# Trypanosoma brucei Tb927.11.1390 – class I transcription factor A, subunit 1 [Tb927.11.1390:mRNA-p1]

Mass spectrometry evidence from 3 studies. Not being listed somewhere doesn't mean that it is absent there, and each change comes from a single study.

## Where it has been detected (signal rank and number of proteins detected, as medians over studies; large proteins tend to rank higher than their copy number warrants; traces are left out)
bloodstream form — #2300 of 3900 (1 study)
cultured cells — #2300 of 3600 (1 study)

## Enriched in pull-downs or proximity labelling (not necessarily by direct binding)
eYFP-MVP1 pull-down vs untagged parental control, Brij-36 low salt [anti-GFP pull-downs from procyclic-form Trypanosoma brucei brucei cells]: 2.2x (n=3)